**Oryza sativa Glucose-1-phosphate adenylyltransferase large subunit 1, chloroplastic/amyloplastic (AGPL1)**

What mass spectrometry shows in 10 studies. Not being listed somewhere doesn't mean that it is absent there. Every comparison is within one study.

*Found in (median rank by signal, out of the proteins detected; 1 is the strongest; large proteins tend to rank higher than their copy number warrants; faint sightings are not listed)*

- leaf; rank 340 of 6200 (7 studies, 150 to 2600)
- seedling; rank 630 of 4200 (1 study)
- seed; rank 780 of 6000 (1 study)
- shoot; rank 870 of 4300 (1 study)
- leaf (Oryza sativa with Magnaporthe oryzae); rank 650 of 2300 (1 study)
- shoot (Oryza sativa with Rhizoctonia solani); rank 910 of 4300 (1 study)

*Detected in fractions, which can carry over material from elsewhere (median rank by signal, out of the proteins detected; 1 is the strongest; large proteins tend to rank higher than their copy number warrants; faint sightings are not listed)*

- mature grain, starch granules; rank 180 of 1200 (1 study)

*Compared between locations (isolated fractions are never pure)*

- Oryza sativa | seed vs leaf | 5.3x higher (n=3)